== AMBRA1-FLAG interaction partners in human BT-16 ATRT cells treated with pevonedistat ==

BT-16 atypical teratoid rhabdoid tumour cells expressing FLAG-AMBRA1 or FLAG alone were treated with pevonedistat (MLN4924), and FLAG pull-downs were compared. Pevonedistat inhibits cullin neddylation and so inactivates cullin-RING ligases. This tends to stabilise substrates on their substrate receptors and can alter how ligase components associate. AMBRA1 is a substrate receptor of the CUL4–DDB1 ligase.

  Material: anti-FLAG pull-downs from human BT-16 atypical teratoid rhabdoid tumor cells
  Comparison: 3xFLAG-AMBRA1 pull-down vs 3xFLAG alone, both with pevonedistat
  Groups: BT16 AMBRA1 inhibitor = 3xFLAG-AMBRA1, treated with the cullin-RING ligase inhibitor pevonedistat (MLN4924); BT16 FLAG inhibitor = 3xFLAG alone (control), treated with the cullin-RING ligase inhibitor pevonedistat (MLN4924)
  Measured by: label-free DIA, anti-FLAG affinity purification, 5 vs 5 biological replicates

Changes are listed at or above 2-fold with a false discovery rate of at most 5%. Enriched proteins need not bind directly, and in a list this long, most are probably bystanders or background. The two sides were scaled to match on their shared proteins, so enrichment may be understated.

Of 3178 proteins tested, 179 were enriched.

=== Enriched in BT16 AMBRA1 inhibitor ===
symbol	description	fold_change	same_direction_in
AMBRA1	Activating molecule in BECN1-regulated autophagy protein 1	700x	5/5
DDA1	DET1- and DDB1-associated protein 1	110x	5/5
DDB1	DNA damage-binding protein 1	51x	5/5
BAG2	BAG family molecular chaperone regulator 2	18x	5/5
CUL4A	Cullin-4A	15x	5/5
NEK9	Serine/threonine-protein kinase Nek9	11x	5/5
FAM83H	Protein FAM83H	9.6x	5/5
DYNLL2	Dynein light chain 2, cytoplasmic	8.9x	5/5
CUL4B	Cullin-4B	8.7x	5/5
ELOC	Elongin-C	8.1x	5/5
ELOB	Elongin-B	7.9x	5/5
NISCH	Nischarin	7.4x	5/5
SQSTM1	Sequestosome-1	6.1x	5/5
STUB1	E3 ubiquitin-protein ligase CHIP	5.9x	5/5
UBR1	E3 ubiquitin-protein ligase UBR1	5.7x	5/5
DYNLL1/DYNLL2	Dynein light chain 1, cytoplasmic	5.7x	5/5
SEC16A	Protein transport protein Sec16A	5.6x	5/5
KANK2	KN motif and ankyrin repeat domain-containing protein 2	5.4x	5/5
MLF2	Myeloid leukemia factor 2	5.1x	5/5
KCMF1	E3 ubiquitin-protein ligase KCMF1	5.1x	5/5
GTF2H2/GTF2H2C	General transcription factor IIH subunit 2	5.1x	5/5
COQ8B	Atypical kinase COQ8B, mitochondrial	5x	5/5
LRRC42	Leucine-rich repeat-containing protein 42	5x	5/5
PRAME	Melanoma antigen preferentially expressed in tumors	4.8x	5/5
KLHDC2	Kelch domain-containing protein 2	4.5x	5/5
KIAA0232	Uncharacterized protein KIAA0232	4.3x	5/5
CLPB	Mitochondrial disaggregase	4.2x	5/5
TTC27	Tetratricopeptide repeat protein 27	4x	5/5
HSPA8	Heat shock cognate 71 kDa protein	4x	5/5
COPS6	COP9 signalosome complex subunit 6	4x	5/5
CSNK1A1	Casein kinase I isoform alpha	3.9x	5/5
MAGED1	Melanoma-associated antigen D1	3.8x	5/5
MAGED4	Melanoma-associated antigen D4	3.8x	5/5
RBX1	E3 ubiquitin-protein ligase RBX1	3.8x	5/5
IFT140	Intraflagellar transport protein 140 homolog	3.7x	5/5
VASP	Vasodilator-stimulated phosphoprotein	3.7x	4/4
ERCC2	General transcription and DNA repair factor IIH helicase subunit XPD	3.7x	5/5
AGPAT5	1-acyl-sn-glycerol-3-phosphate acyltransferase epsilon	3.7x	5/5
COPS3	COP9 signalosome complex subunit 3	3.7x	5/5
DNA2	DNA replication ATP-dependent helicase/nuclease DNA2	3.7x	5/5
DNAJA3	DnaJ homolog subfamily A member 3, mitochondrial	3.6x	5/5
DTL	Denticleless protein homolog	3.6x	5/5
AKAP8L	A-kinase anchor protein 8-like	3.6x	5/5
FERMT2	Fermitin family homolog 2	3.6x	5/5
GPS1	COP9 signalosome complex subunit 1	3.4x	5/5
CHCHD4	Mitochondrial intermembrane space import and assembly protein 40	3.4x	5/5
ANKRD52	Serine/threonine-protein phosphatase 6 regulatory ankyrin repeat subunit C	3.4x	5/5
CCDC85C	Coiled-coil domain-containing protein 85C	3.4x	5/5
ABCA3	Phospholipid-transporting ATPase ABCA3	3.4x	5/5
INTS4	Integrator complex subunit 4	3.4x	5/5
RPAP3	RNA polymerase II-associated protein 3	3.4x	2/2
LPCAT4	Lysophospholipid acyltransferase LPCAT4	3.3x	5/5
SLC25A25	Mitochondrial adenyl nucleotide antiporter SLC25A25	3.3x	5/5
CUL7	Cullin-7	3.3x	5/5
CAD	Multifunctional protein CAD	3.2x	5/5
HSPA2	Heat shock-related 70 kDa protein 2	3.2x	5/5
POLD1	DNA polymerase delta catalytic subunit	3.1x	5/5
CDC16	Cell division cycle protein 16 homolog	3.1x	5/5
SOCS6	Suppressor of cytokine signaling 6	3.1x	5/5
SFXN4	Sideroflexin-4	3x	5/5
DCAF7	DDB1- and CUL4-associated factor 7	3x	5/5
DNAJB1	DnaJ homolog subfamily B member 1	3x	5/5
CCND1	G1/S-specific cyclin-D1	2.9x	5/5
CDK6	Cyclin-dependent kinase 6	2.9x	5/5
NUDT19	Acyl-coenzyme A diphosphatase NUDT19	2.9x	5/5
COPB1	Coatomer subunit beta	2.9x	5/5
COPS2	COP9 signalosome complex subunit 2	2.9x	5/5
NME4	Nucleoside diphosphate kinase, mitochondrial	2.9x	5/5
DPYD	Dihydropyrimidine dehydrogenase [NADP(+)]	2.8x	5/5
PCCA	Propionyl-CoA carboxylase alpha chain, mitochondrial	2.8x	5/5
TRMT1	tRNA (guanine(26)-N(2))-dimethyltransferase	2.8x	5/5
HAX1	HCLS1-associated protein X-1	2.8x	5/5
ITM2B	Integral membrane protein 2B	2.8x	4/4
CSNK1E	Casein kinase I isoform epsilon	2.8x	5/5
CCND3	G1/S-specific cyclin-D3	2.8x	5/5
PTOV1	Prostate tumor-overexpressed gene 1 protein	2.8x	5/5
LRP6	Low-density lipoprotein receptor-related protein 6	2.7x	5/5
TIMM13	Mitochondrial import inner membrane translocase subunit Tim13	2.7x	5/5
SEC13	Protein SEC13 homolog	2.7x	5/5
CSNK1D/CSNK1E	Casein kinase I isoform delta	2.7x	5/5
TUBB4B/TUBB2A/TUBB2B	Tubulin beta-4B chain	2.7x	5/5
SACM1L	Phosphatidylinositol-3-phosphatase SAC1	2.7x	5/5
FASTKD5	FAST kinase domain-containing protein 5, mitochondrial	2.7x	5/5
CDK5RAP1	Mitochondrial tRNA methylthiotransferase CDK5RAP1	2.6x	5/5
AP3S2	AP-3 complex subunit sigma-2	2.6x	4/4
DTWD2	tRNA-uridine aminocarboxypropyltransferase 2	2.6x	5/5
SSBP1	Single-stranded DNA-binding protein, mitochondrial	2.6x	5/5
MTPAP	Poly(A) RNA polymerase, mitochondrial	2.6x	3/3
DNAJB12	DnaJ homolog subfamily B member 12	2.6x	5/5
RNF213	E3 ubiquitin-protein ligase RNF213	2.6x	5/5
FAR1	Fatty acyl-CoA reductase 1	2.6x	5/5
UBR4	E3 ubiquitin-protein ligase UBR4	2.5x	5/5
COL26A1	Collagen alpha-1(XXVI) chain	2.5x	5/5
NUP160	Nuclear pore complex protein Nup160	2.5x	5/5
PGM3	Phosphoacetylglucosamine mutase	2.5x	5/5
CLU	Clusterin	2.5x	3/3
HSPA6	Heat shock 70 kDa protein 6	2.5x	5/5
ECHDC1	Ethylmalonyl-CoA decarboxylase	2.5x	5/5
AIFM1	Apoptosis-inducing factor 1, mitochondrial	2.5x	5/5
LRBA	Lipopolysaccharide-responsive and beige-like anchor protein	2.4x	5/5
EMD	Emerin	2.4x	5/5
PCK2	Phosphoenolpyruvate carboxykinase [GTP], mitochondrial	2.4x	5/5
TIMM8B	Mitochondrial import inner membrane translocase subunit Tim8 B	2.4x	5/5
TUBB6	Tubulin beta-6 chain	2.4x	5/5
TUBB3	Tubulin beta-3 chain	2.4x	5/5
NUP188	Nucleoporin NUP188	2.4x	5/5
HSPA1L	Heat shock 70 kDa protein 1-like	2.4x	5/5
SLC25A13	Electrogenic aspartate/glutamate antiporter SLC25A13, mitochondrial	2.4x	5/5
MSH6	DNA mismatch repair protein Msh6	2.4x	5/5
SYNJ2BP	Synaptojanin-2-binding protein	2.4x	4/4
IGBP1	Immunoglobulin-binding protein 1	2.4x	5/5
MCM3AP	Germinal-center associated nuclear protein	2.3x	5/5
PCCB	Propionyl-CoA carboxylase beta chain, mitochondrial	2.3x	5/5
HSPA1A/HSPA1B	Heat shock 70 kDa protein 1A	2.3x	5/5
LLGL1	Lethal(2) giant larvae protein homolog 1	2.3x	5/5
UBE3C	Ubiquitin-protein ligase E3C	2.3x	5/5
SLC25A10	Mitochondrial dicarboxylate carrier	2.3x	5/5
HSPA13	Heat shock 70 kDa protein 13	2.3x	5/5
WDR59	GATOR2 complex protein WDR59	2.3x	5/5
ARAF	Serine/threonine-protein kinase A-Raf	2.3x	5/5
DMAC2	Distal membrane-arm assembly complex protein 2	2.2x	5/5
SPECC1	Cytospin-B	2.2x	5/5
DNAJC7	DnaJ homolog subfamily C member 7	2.2x	5/5
SLC27A4	Long-chain fatty acid transport protein 4	2.2x	5/5
HECTD3	E3 ubiquitin-protein ligase HECTD3	2.2x	5/5
FLCN	Folliculin	2.2x	4/4
PRKDC	DNA-dependent protein kinase catalytic subunit	2.2x	5/5
PSMA3	Proteasome subunit alpha type-3	2.2x	5/5
MMS19	MMS19 nucleotide excision repair protein homolog	2.2x	5/5
EXOC4	Exocyst complex component 4	2.2x	5/5
GNAI2	Guanine nucleotide-binding protein G(i) subunit alpha-2	2.2x	5/5
SLC25A12	Electrogenic aspartate/glutamate antiporter SLC25A12, mitochondrial	2.2x	5/5
DIAPH1	Protein diaphanous homolog 1	2.2x	5/5
DNAJA2	DnaJ homolog subfamily A member 2	2.2x	5/5
GLB1	Beta-galactosidase	2.2x	4/4
KBTBD6	Kelch repeat and BTB domain-containing protein 6	2.2x	5/5
SLC25A22	Mitochondrial glutamate carrier 1	2.1x	5/5
AGK	Acylglycerol kinase, mitochondrial	2.1x	5/5
TUBB8B/TUBB4A/TUBB/…	Tubulin beta 8B	2.1x	5/5
METTL13	eEF1A lysine and N-terminal methyltransferase	2.1x	5/5
ISOC1	Isochorismatase domain-containing protein 1	2.1x	5/5
TNS3	Tensin-3	2.1x	5/5
DNAJA1	DnaJ homolog subfamily A member 1	2.1x	5/5
NUP93	Nuclear pore complex protein Nup93	2.1x	5/5
BABAM1	BRISC and BRCA1-A complex member 1	2.1x	5/5
ASB7	Ankyrin repeat and SOCS box protein 7	2.1x	5/5
RB1	Retinoblastoma-associated protein	2.1x	5/5
EXD2	Exonuclease 3'-5' domain-containing protein 2	2.1x	5/5
RAB29	Ras-related protein Rab-7L1	2.1x	5/5
KLHL12	Kelch-like protein 12	2.1x	5/5
PRKACB	cAMP-dependent protein kinase catalytic subunit beta	2.1x	5/5
MCCC2	Methylcrotonoyl-CoA carboxylase beta chain, mitochondrial	2.1x	5/5
ANAPC5	Anaphase-promoting complex subunit 5	2.1x	5/5
TIMM21	Mitochondrial import inner membrane translocase subunit Tim21	2.1x	5/5
IQSEC1	IQ motif and SEC7 domain-containing protein 1	2.1x	5/5
TUBA4A/TUBA1C/TUBA8	Tubulin alpha-4A chain	2x	5/5
DNM2	Dynamin-2	2x	5/5
SDF2L1	Stromal cell-derived factor 2-like protein 1	2x	5/5
LTN1	E3 ubiquitin-protein ligase listerin	2x	5/5
AP3M1	AP-3 complex subunit mu-1	2x	5/5
EHMT2	Histone-lysine N-methyltransferase EHMT2	2x	5/5

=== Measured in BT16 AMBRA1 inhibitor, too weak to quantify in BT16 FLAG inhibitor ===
symbol	protein	replicates_detected
SOCS4	Suppressor of cytokine signaling 4	5/5
GTF2H3	General transcription factor IIH subunit 3	5/5
PHKB	Phosphorylase b kinase regulatory subunit beta	5/5
ASB1	Ankyrin repeat and SOCS box protein 1	5/5
LRRC28	Leucine-rich repeat-containing protein 28	5/5
SPSB1	SPRY domain-containing SOCS box protein 1	5/5
APPBP2	Amyloid protein-binding protein 2	5/5
RNF187	E3 ubiquitin-protein ligase RNF187	5/5
B3GLCT	Beta-1,3-glucosyltransferase	5/5
SCO2	Protein SCO2 homolog, mitochondrial	4/5
RAB40C	Ras-related protein Rab-40C	5/5
BAG5	BAG family molecular chaperone regulator 5	5/5
TARS2	Threonine--tRNA ligase, mitochondrial	4/5
NSDHL	Sterol-4-alpha-carboxylate 3-dehydrogenase, decarboxylating	4/5
COG1	Conserved oligomeric Golgi complex subunit 1	5/5
ENDOG	Endonuclease G, mitochondrial	4/5
PIK3CD	Phosphatidylinositol 4,5-bisphosphate 3-kinase catalytic subunit delta isoform	4/5
NBEAL2	Neurobeachin-like protein 2	4/5

DDA1, DDB1, CUL4A and CUL4B are strongly enriched alongside the bait. A set of CUL2/CUL5 substrate receptors is also enriched or detected only with AMBRA1: KLHDC2, SOCS4, ASB1, SPSB1, APPBP2 and the elongin B/C adaptors.